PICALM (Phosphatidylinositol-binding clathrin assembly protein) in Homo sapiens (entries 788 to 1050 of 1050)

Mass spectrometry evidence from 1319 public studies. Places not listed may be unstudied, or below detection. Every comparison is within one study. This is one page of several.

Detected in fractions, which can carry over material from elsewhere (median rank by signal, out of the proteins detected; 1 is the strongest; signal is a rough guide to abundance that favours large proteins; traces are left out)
- aorta, heparin cation exchange peak  rank 330 of 1900 (1 study)
- BJ fibroblasts, protein aggregates  rank 310 of 1500 (1 study)
- iPSC-derived motor neurons, synaptosomes  rank 470 of 3300 (1 study)
- IMR-90 cells, soluble fraction  rank 690 of 7100 (1 study)
- hippocampus, extracellular vesicles  rank 250 of 870 (1 study)
- pancreatic cancer cell lines, cell surface  rank 520 of 3600 (1 study)
- adipocytes, mitochondria  rank 400 of 2000 (1 study)
- naive pluripotent stem cells, chromatin  rank 670 of 5600 (1 study)
- HIPEC cells, extracellular vesicles  rank 430 of 2200 (1 study)
- NCI-H358 cells in decellularized lung scaffold, extracellular matrix extract (Homo sapiens with Rattus norvegicus)  rank 530 of 3000 (1 study)
- MRC-5 cells, membranes  rank 520 of 2800 (1 study)
- BEAS-2B cells, nucleus  rank 590 of 3600 (1 study)
- RT4 cells, amyloid fraction  rank 360 of 1300 (1 study)
- fibroblasts, nucleus (Homo sapiens with Murine respirovirus)  rank 850 of 6600 (1 study)
- HepG2 cells, mitochondria  rank 440 of 1700 (1 study)
- fibroblasts, nucleus  rank 870 of 6600 (1 study)
- HIPEC cells, extracellular vesicles (Homo sapiens with Human betaherpesvirus 5)  rank 510 of 2300 (1 study)
- K562 cells, lysosomes  rank 670 of 3700 (1 study)
- SK-N-BE(2)-C cells, plasma membrane  rank 790 of 4900 (1 study)
- fibroblasts, mitochondria  rank 550 of 2300 (1 study)
- MDA-MB-231 cells, sheddome supernatant  rank 530 of 2100 (1 study)
- A549 cells, early endosomes (Homo sapiens with Influenza A virus)  rank 1000 of 7400 (1 study)
- fetal cortex cerebroids, soluble ECM fraction  rank 630 of 2800 (1 study)
- HCT116 cells, membranes  rank 750 of 3800 (1 study)
- WI-26 fibroblasts, culture medium  rank 550 of 2000 (1 study)
- K562 cells, NP-40-soluble fraction  rank 910 of 5400 (1 study)
- ARPE-19 cells, late endosomes  rank 610 of 2400 (1 study)
- PC-3 cells, membranes  rank 850 of 4600 (1 study)
- iPSC-derived cardiac fibroblast matrix, decellularized extracellular matrix  rank 960 of 5700 (1 study)
- U2OS cells, microtubule-enriched residue  rank 690 of 2800 (1 study)
- liver, microsomes  rank 810 of 3800 (1 study)
- SH-SY5Y cells, mitochondria  rank 710 of 3000 (1 study)
- PANC-1 cells, extracellular vesicles  rank 670 of 2500 (1 study)
- Huh7 cells, nucleus  rank 880 of 4200 (1 study)
- HEK293 cells, mitochondria  rank 800 of 3400 (3 studies, 250 to 1500)
- K562 cells, mitochondria insoluble fraction  rank 720 of 2700 (1 study)
- fibroblasts, mitochondria-enriched membranes  rank 770 of 3100 (1 study)
- MDA-MB-231 cells, nucleus  rank 960 of 4600 (1 study)
- U2OS cells, mitochondrial membranes  rank 850 of 3600 (1 study)
- foreskin fibroblasts, cytoplasm  rank 1100 of 5900 (1 study)
- engineered vascular tissue, ECM-enriched extract (guanidine)  rank 1300 of 7800 (1 study)
- HCT116 cells, nucleus  rank 1000 of 4700 (1 study)
- engineered vascular tissue, soluble extract  rank 1400 of 8100 (1 study)
- rhabdomyosarcoma cells, membranes  rank 1000 of 4500 (1 study)
- nasal epithelial cells, mucus  rank 990 of 4000 (1 study)
- bronchial epithelial cells, mucus  rank 1000 of 4000 (1 study)
- liver, low-speed pellet  rank 980 of 3600 (1 study)
- LAPC-4 cells, extracellular vesicles  rank 1200 of 5600 (1 study)
- K562 cells, lysosomal insoluble fraction  rank 1000 of 3600 (1 study)
- HEK293 cells, nucleoplasm  rank 1100 of 4000 (1 study)
- foreskin fibroblasts, nucleus  rank 1200 of 4500 (1 study)
- SK-N-AS cells, plasma membrane  rank 1100 of 4400 (1 study)
- IMR-90 cells, insoluble fraction  rank 1500 of 7300 (1 study)
- HEK293F cells, nucleus  rank 1300 of 5100 (1 study)
- NLF cells, plasma membrane  rank 1200 of 4300 (1 study)
- neuroblastoma xenograft, plasma membrane  rank 1200 of 4400 (1 study)
- cerebral cortex, microvessels  rank 1400 of 6100 (1 study)
- NB-EBC1 cells, plasma membrane  rank 1300 of 5000 (1 study)
- HEK293T cells, extracellular vesicles  rank 1200 of 4200 (1 study)
- HEK293F cells, cytoplasm  rank 1500 of 5700 (1 study)
- HEK293T cells, microsomes  rank 1500 of 5600 (1 study)
- cerebral cortex, synaptoneurosomes  rank 1500 of 5400 (1 study)
- Huh7 cells, cytoplasm  rank 1600 of 5700 (1 study)
- LS1034 cells, culture medium  rank 1600 of 5700 (1 study)
- angular gyrus, sarkosyl-insoluble fraction  rank 1900 of 7500 (1 study)

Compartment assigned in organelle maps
- plasma membrane  MRC-5 cells, fibroblasts, HFFF2 cells

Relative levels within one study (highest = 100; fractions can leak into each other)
- hCMEC/D3 cells plasma membrane 100, hCMEC/D3 cells crude membranes 52, HBMEC/ciB cells plasma membrane 49, HBMEC/ciB cells crude membranes 28
- BT-20 cells 100, MDA-MB-157 cells 61, MCF7 cells 60, T47D cells 59, down to HCC1419 cells 46
- MDA-MB-231 cells 100, MDA-MB-468 cells 63, HCC1937 cells 60, MDA-MB-453 cells 60, down to HCC1599 cells 43
- MDA-MB-231 cells 100, BT-549 cells 63, MDA-MB-468 cells 62, SUM185PE cells 59, down to HCC1599 cells 47
- foreskin fibroblasts 100, embryoid bodies 45, induced pluripotent stem cells 34
- HT-29 cells 100, RKO cells 54, induced pluripotent stem cells 49
- foreskin fibroblasts 100, embryoid bodies 48, embryonic stem cells 39
- foreskin fibroblasts 100, embryoid bodies 71, embryonic stem cells 40
- HEL92.1.7 cells 100, SET-2 cells 83, UT-7 cells 48, KG-1a cells 33, down to HL-60 cells 8
- RPMI-7951 cells 100, A375 cells 57, SK-MEL-1 cells 50, SH-4 cells 48, down to G-361 cells 39
- foreskin fibroblasts 100, embryonic stem cells 42, 2102Ep cells 17
- PNT2 cells membranes 100, Caco-2 cells membranes 85
- iPSC-derived endothelial cells 100, HUVEC 62, induced pluripotent stem cells 39
- RPE1 cells 100, U2OS cells 51, HEK293T cells 39, HCT116 cells 28
- SNU-387 cells 100, HLF cells 60, HLE cells 59, SNU-182 cells 51, down to PH5CH hepatocytes 31
- K562 cells 100, NCI-H1975 cells 60, BLM cells 51, SK-MEL-147 cells 38, down to Jurkat cells 21
- Panc 10.05 cells 100, HPAC cells 85, MIA PaCa-2 cells 82, PANC-1 cells 71, down to AsPC-1 cells 47
- SNU-387 cells 100, HLE cells 60, HLF cells 60, SNU-182 cells 51, down to PH5CH cells 31
- GIN31 cells 100, GIN28 cells 95, astrocytes 57, GIN8 cells 50
- SK-OV-3 cells 100, JHOC-5 cells 96, IGROV1 cells 93, A2780 cells 89, down to CaOV3 cells 44
- MOLM-16 cells 100, K562 cells 49, NOMO-1 cells 25

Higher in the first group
- osteogenic induction for 14 days vs growth medium (day 0), mock control cells — human ASC/TERT1 adipose-derived mesenchymal stem cells carrying an empty vector — 1.7× (n=3)
- osteogenic induction for 14 days vs growth medium (day 0), control shRNA cells — human ASC/TERT1 adipose-derived mesenchymal stem cells carrying a control shRNA vector — 1.6× (n=3)
- bone marrow (immature) reticulocytes vs circulating reticulocytes — human bone marrow reticulocytes vs human circulating reticulocytes isolated from peripheral blood — 2.3× (n=4)
- hESC-macrophage engraftment vs no macrophages, day 3 — engineered cardiac microtissues from human embryonic stem cell-derived cardiomyocytes and fibroblasts — 1.5× (n=7)
- day 70 vs day 0 of differentiation — human cerebral organoids derived from stem cells — 2.2× (n=4)
- day 120 vs day 0 of differentiation — human cerebral organoids derived from stem cells — 2.3× (n=4)
- 24 h after BCR stimulation vs before stimulation — primary chronic lymphocytic leukemia B cells from peripheral blood of patients, cultured ex vivo — 1.6× (n=6)
- 48 h after BCR stimulation vs before stimulation — primary chronic lymphocytic leukemia B cells from peripheral blood of patients, cultured ex vivo — 1.6× (n=6)
- cortical organoids (IDMA medium) vs undifferentiated iPSCs — 10-week cortical organoids differentiated from human induced pluripotent stem cells vs human induced pluripotent stem cells (UCLiOO017-A-1 line) — 2.1× (n=3)
- embryoid body differentiation vs undifferentiated stem cells — embryoid bodies differentiated from human HS980 embryonic stem cells vs human HS980 embryonic stem cells — 1.7× (n=3)
- gefitinib-resistant HCC827/GR vs parental HCC827 — human HCC827 lung adenocarcinoma cells — 1.8× (n=3)
- Httex1 72Q vs Httex1 16Q — urea-soluble insoluble fraction of human HEK293 cells transfected with huntingtin exon 1 constructs — 960× (n=3)
- Httex1 72Q-GFP vs GFP alone — urea-soluble insoluble fraction of human HEK293 cells transfected with huntingtin exon 1 constructs — 510× (n=3)
- day 11 vs day 7 of culture — human hematopoietic stem cells cultured ex vivo — 2.6× (n=4)
- day 12 of hepatogenic differentiation vs day 0 undifferentiated — human induced pluripotent stem cells undergoing hepatogenic differentiation — 2.1× (n=4)
- day 12 of HC3X differentiation vs day 0 undifferentiated — human induced pluripotent stem cells undergoing hepatogenic differentiation — 1.7× (n=4)
- day 20 of HC3X differentiation vs day 0 undifferentiated — human induced pluripotent stem cells undergoing hepatogenic differentiation — 2.1× (n=4)
- PHD2 and GSTP1 double knockout vs control — human HT29 colorectal cancer cells — 1.5× (n=3)
- ionizing radiation-induced senescence vs proliferating cells — human hTERT RPE-1 retinal pigment epithelial cells — 1.7× (n=4)
- induced hepatocytes vs iPSCs, both control — induced hepatocytes differentiated from human iPSCs in culture vs human induced pluripotent stem cells — 2.3× (n=5)
- Ngn2-induced neurons (18 days) vs hiPSCs — human hiPSC-derived Ngn2-induced neurons vs human hiPSCs — 1.6× (n=2)
- day 2 vs day 0 of neuronal differentiation — H9 human embryonic stem cells differentiating into induced neurons by NGN2 induction — 1.4× (n=2)
- day 4 vs day 0 of neuronal differentiation — H9 human embryonic stem cells differentiating into induced neurons by NGN2 induction — 1.3× (n=2)
- day 8 vs day 0 of neuronal differentiation — H9 human embryonic stem cells differentiating into induced neurons by NGN2 induction — 1.5× (n=2)
- day 10 vs day 0 of neuronal differentiation — H9 human embryonic stem cells differentiating into induced neurons by NGN2 induction — 1.5× (n=2)
- day 12 vs day 0 of neuronal differentiation — H9 human embryonic stem cells differentiating into induced neurons by NGN2 induction — 1.5× (n=2)
- 9 days of differentiation vs undifferentiated iPSCs — human iPSC-derived NGN2-induced glial-free excitatory neurons (igNeurons) differentiated from iPSCs — 1.7× (n=3)
- day 40 neurons vs undifferentiated iPSCs — human iPSC-derived NGN2-induced glial-free excitatory neurons (igNeurons) differentiated from iPSCs — 2.2× (n=3)
- day 60 vs day 5 of maturation, cTnC D65A mutant — human iPSC-derived cardiomyocytes — 2.1× (n=3)
- iPSC-derived endothelial cells (day 21) vs undifferentiated iPSCs — human iPSC-derived endothelial cells vs human induced pluripotent stem cells — 2.7× (n=3)
- day 17 of differentiation vs day 0 — human induced pluripotent stem cells differentiated into keratinocytes in culture — 1.8× (n=5)
- IL-4 (48 h) vs untreated — macrophages differentiated from human induced pluripotent stem cells — 2.3× (n=3)
- day 7 of neuronal differentiation vs undifferentiated iPSCs — human KOLF2.1J iPSCs differentiated into neurons in culture — 1.5× (n=5)
- day 10 of neuronal differentiation vs undifferentiated iPSCs — human KOLF2.1J iPSCs differentiated into neurons in culture — 2.3× (n=5)
- day 14 of neuronal differentiation vs undifferentiated iPSCs — human KOLF2.1J iPSCs differentiated into neurons in culture — 2.8× (n=5)
- day 21 of neuronal differentiation vs undifferentiated iPSCs — human KOLF2.1J iPSCs differentiated into neurons in culture — 3.1× (n=5)
- day 28 of neuronal differentiation vs undifferentiated iPSCs — human KOLF2.1J iPSCs differentiated into neurons in culture — 3.9× (n=5)
- day 4 of differentiation vs day 0 iPSCs — human Ff-I01 iPSCs differentiated into hepatocyte-like cells in 2D culture — 2.8× (n=2)
- day 7 of differentiation vs day 0 iPSCs — human Ff-I01 iPSCs differentiated into hepatocyte-like cells in 2D culture — 2.2× (n=3)
- day 9 of differentiation vs day 0 iPSCs — human Ff-I01 iPSCs differentiated into hepatocyte-like cells in 2D culture — 1.9× (n=3)
- day 11 of differentiation vs day 0 iPSCs — human Ff-I01 iPSCs differentiated into hepatocyte-like cells in 2D culture — 2.5× (n=3); this study has 3 more such comparisons
- basal-out suspension culture vs Matrigel culture, both in differentiation medium for 6 days — human jejunal enteroids derived from adult stem cells — 1.8× (n=4)
- apical-out suspension culture vs Matrigel culture, both in differentiation medium for 6 days — human jejunal enteroids derived from adult stem cells — 1.9× (n=4)
- severe alcohol-related hepatitis vs healthy liver — RIPA-soluble protein fraction of human liver tissue — 1.6× (n=11)
- 10 nM R1881 vs ethanol vehicle — human LNCaP cells grown in charcoal-stripped serum medium — 1.6× (n=3)
- day 15 of differentiation vs day 0, wild type — human LUHMES cells differentiated towards neurons in culture — 2.4× (n=3)
- palbociclib (7 days) vs DMSO, in serum-containing medium — human MDA-MB-231 breast cancer cells — 1.5× (n=2)
- palbociclib (7 days) vs DMSO, serum-free medium for the last 24 h — human MDA-MB-231 breast cancer cells — 1.4× (n=3)
- palbociclib (7 days) vs DMSO — serum-free culture medium of human MDA-MB-231 breast cancer cells — 1.5× (n=3)
- MDA-MB-231 triple-negative breast cancer cells vs non-tumorigenic MCF-10A cells — human MDA-MB-231 breast cancer cells vs human MCF-10A breast epithelial cells — 1.7× (n=9)
- Plasmax vs DMEM culture medium — human MDA-MB-231BR breast cancer cells — quantified only in Plasmax (n=3)
- PMA vs untreated — human MO3.13 oligodendroglial cell line — 1.7× (n=3)
- interleukin-4 (M2a polarisation) vs M-CSF-only control — surface proteins of human monocyte-derived macrophages differentiated in culture from CD14+ blood monocytes — 2.2× (n=2)
- pancreatic ductal adenocarcinoma vs normal — formalin-fixed paraffin-embedded pancreas tissue from people — 2.3× (n=9)
- day 18 vs day 0 of neuronal induction, 2D culture — human ReNcell neural stem cells differentiated into neurons — 1.3× (n=2)
- 12 h after enzymatic dissociation vs undissociated monolayer — human induced pluripotent stem cell-derived retinal pigment epithelium monolayers — 1.3× (n=3)
- FT671 vs DMSO, undifferentiated — human SH-SY5Y neuroblastoma cells — 1.7× (n=3)
- aging vs control — human WI-38 fibroblast cells — 1.4×

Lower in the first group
- 6-thioguanine vs untreated, in parental cells — human A375 melanoma cells — 2.1× (n=3, technical repeats)
- SARS-CoV-2 infection vs mock — primary human brain astrocytes cultured from healthy cortical tissue — 1.8× (n=3)
- HIV-1 and SARS-CoV-2 co-infection vs mock — primary human brain astrocytes cultured from healthy cortical tissue — 1.9× (n=3)
- EBV infection (4 days) vs uninfected — primary B cells isolated from human peripheral blood and cultured — 1.3× (n=3)
- EBV infection (7 days) vs uninfected — primary B cells isolated from human peripheral blood and cultured — 1.4× (n=3)
- EBV infection (14 days) vs uninfected — primary B cells isolated from human peripheral blood and cultured — 1.5× (n=3)
- EBV infection (28 days) vs uninfected — primary B cells isolated from human peripheral blood and cultured — 1.6× (n=3)
- 30 days of differentiation vs undifferentiated stem cells — human neocortex-derived neuroepithelial stem cell cultures — 1.5× (n=3)
- LAMP2A knockdown vs control — patient-derived human glioblastoma stem cells — 1.6× (n=4)
- cysteine-free medium vs complete medium (24 h) — human HEK293T cells — 1.5× (n=4)
- MERS-CoV infection (24 h) vs mock — human Huh7 hepatoma cells — 1.7× (n=3)
- day 7 vs day 0 of differentiation — human imBMEP-A immortalized bone marrow erythroid progenitor cells — 2× (n=8)
- day 7 of neuronal induction vs undifferentiated iPSCs — human iPSC-derived cells carrying doxycycline-inducible NGN2, cultured feeder-free — 1.5× (n=3)
- iPSC 201B7 vs parental dermal fibroblasts — human induced pluripotent stem cells 201B7 vs human dermal fibroblasts HDF1388 in culture — 3.4× (n=3)
- JC polyomavirus infection (day 14) vs mock infection — small extracellular vesicles from the supernatant of human iPSC-derived astrocytes — 1.5× (n=4)
- JC polyomavirus infection (day 21) vs mock infection — small extracellular vesicles from the supernatant of human iPSC-derived astrocytes — 1.7× (n=4)
- IFNγ plus LPS vs IL-4 (48 h) — macrophages differentiated from human induced pluripotent stem cells — 2.4× (n=3)
- ATP6V1E1 knockdown vs non-targeting control — lysosomes isolated by Lyso-IP from human K562 CRISPRi cells (total lysosomal extract) — 2.5× (n=3)
- imatinib-resistant ImR vs parental K562, both drug-free — human K562 chronic myeloid leukemia cells and their imatinib-resistant derivative ImR — 1.7× (n=4)
- differentiation day 1 (24 h) vs proliferating myoblasts (day -1) — immortalized human KM155C25 skeletal muscle satellite cells — 1.5× (n=3)
- differentiation day 2 (48 h) vs proliferating myoblasts (day -1) — immortalized human KM155C25 skeletal muscle satellite cells — 1.6× (n=3)
- differentiation day 3 (72 h) vs proliferating myoblasts (day -1) — immortalized human KM155C25 skeletal muscle satellite cells — 1.6× (n=3)
- differentiation day 4 (96 h) vs proliferating myoblasts (day -1) — immortalized human KM155C25 skeletal muscle satellite cells — 1.7× (n=3)
- CL1-5 cell line vs CL1-0 cell line — membrane proteins from human lung adenocarcinoma cell lines — 1.8× (n=3)
- CAF-induced MDSC vs immature dendritic cells — monocyte-derived myeloid cells from healthy human blood donors — 2.3× (n=3)
- long-term zinc treatment vs untreated — human PC-3 prostate cancer cells — 1.7× (n=3)
- periprosthetic joint infection vs non-infectious arthroplasty failure — sonicate fluid from arthroplasty components removed at revision surgery from people — 1.6× (n=24)
- M1 polarisation (IFN-γ and LPS) vs unpolarised M0 — serum-free conditioned medium from PMA-differentiated human THP-1 macrophages — quantified only in M0 (n=3)
- DON vs untreated — human U937 promonocytic cells — 1.4× (n=3)
- DON plus prostratin vs untreated — human U937 promonocytic cells — 1.3× (n=3)
- reconditioning with whole blood vs decellularized — tissue-engineered human veins — 1.4× (n=15)

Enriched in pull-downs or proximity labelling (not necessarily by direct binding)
- CAR-BirA BioID vs control construct — streptavidin pull-downs from human 16HBE bronchial epithelial cells — 12× (n=4)
- FLAG-AK2 pull-down vs empty vector pull-down, both SDA crosslinked in cells — anti-FLAG pull-downs from human 293 cells transfected with FLAG-AK2 vs anti-FLAG pull-downs from human 293 cells transfected with empty vector — 2.6× (n=3)
- HA-SARS-CoV ORF9b pull-down vs control pull-down — anti-HA pull-downs from human A549 cells expressing HA-tagged viral proteins — 10× (n=4)
- epsin 1-TurboID vs GFP-TurboID, both uninfected — streptavidin pull-downs of biotinylated proteins from human A549 cells expressing epsin 1-v5-TurboID vs streptavidin pull-downs of biotinylated proteins from human A549 cells expressing GFP-v5-TurboID — 12× (n=3)
- epsin 1-TurboID vs GFP-TurboID, both infected with influenza A virus — streptavidin pull-downs of biotinylated proteins from human A549 cells expressing epsin 1-v5-TurboID vs streptavidin pull-downs of biotinylated proteins from human A549 cells expressing GFP-v5-TurboID — 17× (n=3)
- CD9-TurboID vs cytosolic TurboID, 240 min biotin — streptavidin pull-downs of biotinylated proteins from CD9-knockout human A549 lung epithelial cells — 2.9× (n=3)
- RNA1.2 sense probe vs antisense probe — lncRNA RAP-MS pull-downs from human foreskin fibroblasts lytically infected with HCMV Toledo — quantified only in RNA1.2 sense (n=2)
- RNA4.9 sense probe vs antisense probe — lncRNA RAP-MS pull-downs from human foreskin fibroblasts lytically infected with HCMV Toledo — quantified only in RNA4.9 sense (n=2)
- Kir2.1 Δ314-315 mutant BioID vs transmembrane control BioID — BirA*-FLAG bait BioID streptavidin pull-downs from human Flp-In T-REx 293 cells — 2.9× (n=3)
- AXL-BirA-HA pull-down vs BirA-HA alone, both stimulated with GAS6 — BioID streptavidin pull-downs from human HEK293 cells — quantified only in AXL bait GAS6 (n=3)
- EPHB6-BirA*-FLAG pull-down vs YFP-BirA*-FLAG control — streptavidin pull-downs from human Flp-In T-REx HEK293 cells expressing BirA* fusion proteins, treated with tetracycline and biotin — 5.9× (n=3)
- GlcNAz labeling vs no GlcNAz — GlcNAz click-chemistry pull-downs from human HEK293T cells — 10× (n=3)
- miniTurbo-CSNK1G1 (30 min biotin) vs miniTurbo-V5 alone (60 min biotin) — streptavidin pull-downs from human HEK293T cells — quantified only in CK1γ1 bait (n=3)
- miniTurbo-CSNK1G2 (30 min biotin) vs miniTurbo-V5 alone (60 min biotin) — streptavidin pull-downs from human HEK293T cells — quantified only in CK1γ2 bait (n=3)
- miniTurbo-CSNK1G3 (30 min biotin) vs miniTurbo-V5 alone (60 min biotin) — streptavidin pull-downs from human HEK293T cells — quantified only in CK1γ3 bait (n=3)
- BioID2-LRRK2 pull-down vs BioID2 tag alone — BioID2 streptavidin pull-downs from human HEK293T cells — 5.8× (n=9)
- EPHA2-BirA*-FLAG BioID vs YFP-BirA*-FLAG control — streptavidin pull-downs from human HEK293 T-REx cells expressing BirA*-FLAG fusions, induced with tetracycline and treated with biotin — 9.1× (n=3)
- anti-AAK1 IP from wild-type vs AAK1 knockout cells — anti-AAK1 immunoprecipitates from human hTERT RPE1 cells — 5.7× (n=4)
- anti-G9a pull-down vs control IgG pull-down — immunoprecipitates from human induced pluripotent stem cells — quantified only in G9a IP (n=3, technical repeats)
- Kv1.3-TurboID fusion pull-down vs non-TurboID control pull-down — streptavidin pull-downs of biotinylated proteins from human Jurkat T cells — quantified only in Kv1.3-TurboID (n=3)
- UltraID-MALT1 wild type vs UltraID-P2A-MALT1 control — streptavidin pull-downs of biotin-labelled proteins from MALT1-knockout Jurkat cells reconstituted with UltraID constructs — quantified only in UltraID-MALT1 wt (n=3)
- 3D spheroids (tumor-initiating cell enriched) vs 2D culture — human L3.6pl pancreatic cancer cells — 4.4× (n=2)
- 3D spheroids (tumor-initiating cell enriched) vs 2D culture — human L3.6sl pancreatic cancer cells — 2.3× (n=2)
- BirA-TAZ pull-down vs BirA empty — streptavidin BioID pull-downs from human LX-2 hepatic stellate cells — 3.4× (n=3)
- IFNAR1-TurboID vs Lyn11-GFP-TurboID, no IFN-α2 — streptavidin pull-downs of biotinylated proteins from human MRC-5/hTERT lung fibroblasts expressing TurboID fusions — 4.2× (n=2)
- IFNAR1-TurboID vs Lyn11-GFP-TurboID, both with IFN-α2 for 20 min — streptavidin pull-downs of biotinylated proteins from human MRC-5/hTERT lung fibroblasts expressing TurboID fusions — 5.8× (n=3)
- IFNAR1-TurboID vs Lyn11-GFP-TurboID, both with IFN-α2 for 60 min — streptavidin pull-downs of biotinylated proteins from human MRC-5/hTERT lung fibroblasts expressing TurboID fusions — 4.8× (n=3)
- anti-BOLL pull-down vs IgG control pull-down — immunoprecipitates from oocyte-like cells differentiated from human H9 embryonic stem cells with BMP4 and BOLL overexpression — 5.6× (n=2)
- Flag-VHL pull-down vs control pull-down — anti-FLAG pull-downs from human RCC4 cells — 4.2× (n=3)
- MX2-TurboID fusion vs TurboID released from MX2 (T2A control), both infected with HSV-1 — streptavidin pull-downs of biotinylated proteins from human U87-MG cells expressing doxycycline-induced MX2 constructs with TurboID — 2.3× (n=4)

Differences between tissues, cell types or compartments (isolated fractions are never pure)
- embryonal carcinoma cells vs foreskin fibroblasts — Homo sapiens — 4.5× lower (n=3)
- late vs early endosomes, infected without amphotericin B — Homo sapiens A549 cells — 2.7× lower (n=3)
- heparin cation exchange peak vs protein extract — guanidine-HCl extracts of thoracic aortic aneurysm tissue from patients — 8× higher (n=4)
- immune-enriched vs tumor-enriched cellular neighborhood — archival FFPE triple-negative breast cancer tissue, laser-microdissected cellular neighborhoods — 2.3× higher (n=4)
- nucleus vs cytosol, resting cells — Homo sapiens CD4+ T cells — 3.3× lower (n=3)
- membrane/organelle fraction vs cytosol, resting cells — Homo sapiens CD4+ T cells — 1.6× lower (n=3)
- embryonic stem cells vs foreskin fibroblasts — Homo sapiens — 2.4× lower (n=3)
- fibroblasts vs embryonic stem cells — Homo sapiens — 2.7× higher (n=3)
- fibroblasts vs iPSCs — Homo sapiens — 2.9× higher (n=3)
- foreskin fibroblasts vs H9 embryonic stem cells — Homo sapiens — 2.6× higher (n=3)
- foreskin fibroblasts vs HS980 embryonic stem cells — Homo sapiens — 2.4× higher (n=3)
- plasma membrane vs crude membrane in HBMEC/ciB cells — Homo sapiens HBMEC/ciB cells — 1.6× higher (n=3)
- HBMEC/ciB vs hCMEC/D3 plasma membrane — Homo sapiens plasma membrane — 2× lower (n=3)
- plasma membrane vs crude membrane in hCMEC/D3 cells — Homo sapiens hCMEC/D3 cells — 1.8× higher (n=3)
- HCT116 vs HCT15 cells, both with BSA vehicle — Homo sapiens — 1.6× lower (n=6)
- hepatic stellate cells vs hepatocytes — Homo sapiens — 2.8× higher (n=3)
- HLE cells vs PH5CH hepatocytes — Homo sapiens — 1.9× higher (n=3)
- HT-29 cells vs iPSCs — Homo sapiens — 2× higher (n=3)
- HUVECs vs iPSCs — Homo sapiens — 1.6× higher (n=3)
- neurites vs somata, wild-type ZNF804A — Homo sapiens iPSC-derived cortical neurons — 1.7× higher (n=5)
- KURAMOCHI vs NIHOVCAR3 cells — Homo sapiens — 1.7× higher (n=6)
- KURAMOCHI vs CAOV3 cells — Homo sapiens — 1.8× higher (n=6)
- low-density vs normal-density neutrophils, both from G-CSF-treated donors — Homo sapiens — 3.5× lower (n=6)
- low-density vs normal-density neutrophils, both after surgery — Homo sapiens — 5.6× lower (n=4)
- MCF-7 vs HEK293 cells — Homo sapiens — 2.2× higher (n=3)
- MoVes vs small EVs — extracellular vesicles from human MDA-MB-231 breast cancer cells — 1.7× higher (n=3)
- monocytes vs CD8+ T cells — Homo sapiens — 4.7× higher (n=4)

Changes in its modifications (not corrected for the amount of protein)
- K112 ubiquitination (GlyGly on lysine) (Q13492): CSK inhibitor (5 min) vs DMSO — human TMD8 B-cell lymphoma cells — 2.8× higher (n=2)
- K147 GlyGly(K) remnant of ubiquitin and ISG15 conjugation (Q13492): ISG15 knockdown vs control — lipid droplets isolated from oleic acid-treated, Mycobacterium tuberculosis-infected human THP-1 macrophages — 3.8× lower (n=3)
- K24 ubiquitylation (GlyGly on lysine) (Q13492): atrial fibrillation vs sinus rhythm — left atrial appendage tissue of patients undergoing cardiac valve surgery — 2.1× higher (n=3)
- K28 acetylation (Q13492): MS-275 (3 µM, 24 h) vs untreated — human HAP1 cells — 1.3× higher (n=3)
- K318 ubiquitylation (GlyGly on lysine) (Q13492): atrial fibrillation vs sinus rhythm — left atrial appendage tissue of patients undergoing cardiac valve surgery — 2.5× higher (n=3)
- K324 ubiquitylation (GlyGly on lysine) (Q13492): atrial fibrillation vs sinus rhythm — left atrial appendage tissue of patients undergoing cardiac valve surgery — 2× higher (n=3)
- K570 acetylation (Q13492): HDAC3 knockout with catalytically inactive HDAC3 vs wild type — human HAP1 cells — 1.3× higher (n=3)
- S16 phosphorylation (Q13492): 30 min anti-IgM stimulation vs unstimulated, both with DMSO solvent — human BL-2 Burkitt lymphoma cells — 1.6× higher (n=2)
- S16 phosphorylation (Q13492): 18 nM carfilzomib (24 h) vs DMSO — human MM.1S multiple myeloma cells — 4× lower (n=3)
- S16 phosphorylation (Q13492): cisplatin for 24 h vs untreated, V5-CT45 cells — human OVCAR5 ovarian cancer cells — 5.6× lower (n=4)
- S16 phosphorylation (Q13492): DYRK1A(WT)-SFB overexpression vs parental — human RPE-1 retinal pigment epithelial cells — 1.5× lower (n=4)
- S16 phosphorylation (Q13492): kinase-dead DYRK1A(K188R)-SFB vs wild-type DYRK1A-SFB overexpression — human RPE-1 retinal pigment epithelial cells — 1.3× higher (n=4)
- S303 phosphorylation (Q13492): 30 min anti-IgM stimulation vs unstimulated, both with DMSO solvent — human BL-2 Burkitt lymphoma cells — 2.9× higher (n=2)
- S303 phosphorylation (Q13492): vvDD-IL2 vaccinia virus infection vs mock — human PANC-1 pancreatic carcinoma cells — 3.7× higher (n=4)
- S307 phosphorylation (Q13492): 10% serum (10 min) vs untreated — human cardiac myocytes (HCM) in culture — 4.4× higher (n=4)
- S307 phosphorylation (Q13492): 10% serum (10 min) vs untreated — human DLD-1 cells — 20× higher (n=4)
- S307 phosphorylation (Q13492): 10% serum (10 min) vs untreated — human ML-1 cells — 41× higher (n=4)
- S308 phosphorylation (Q13492): vvDD-IL2 vaccinia virus infection vs mock — human PANC-1 pancreatic carcinoma cells — 1.7× higher (n=4)
- S311 phosphorylation (Q13492): 10% serum (10 min) vs untreated — human BT-474 cells — 4.7× higher (n=4)
- S311 phosphorylation (Q13492): 10% serum (10 min) vs untreated — human cardiac myocytes (HCM) in culture — 13× higher (n=4)
- S311 phosphorylation (Q13492): 10% serum (10 min) vs untreated — human DLD-1 cells — 16× higher (n=4)
- S315 phosphorylation (Q13492): 30 min anti-IgM stimulation vs unstimulated, both with DMSO solvent — human BL-2 Burkitt lymphoma cells — 6.1× higher (n=2)
- S315 phosphorylation (Q13492): 10% serum (10 min) vs untreated — human HaCaT cells — 3.1× higher (n=4)
- S315 phosphorylation (Q13492): 10% serum (10 min) vs untreated — human ML-1 cells — 2.1× higher (n=4)
- S315 phosphorylation (Q13492): vvDD-IL2 vaccinia virus infection vs mock — human PANC-1 pancreatic carcinoma cells — 2× higher (n=4)
- S5 phosphorylation (Q13492): okadaic acid vs untreated — human retinal pigment epithelial cells — 1.4× lower (n=3)
- T301 phosphorylation (Q13492): 30 min anti-IgM stimulation vs unstimulated, both with DMSO solvent — human BL-2 Burkitt lymphoma cells — 9.3× higher (n=2)
- T301 phosphorylation (Q13492): 10% serum (10 min) vs untreated — human ML-1 cells — 3.4× higher (n=4)
- T301 phosphorylation (Q13492): vvDD-IL2 vaccinia virus infection vs mock — human PANC-1 pancreatic carcinoma cells — 2× higher (n=4)
- T379 phosphorylation (Q13492): orthochromatic stage vs polychromatophilic stage — FACS-sorted erythroid cells from in vitro differentiation of human CD34+ hematopoietic stem and progenitor cells — 5.9× lower (n=4)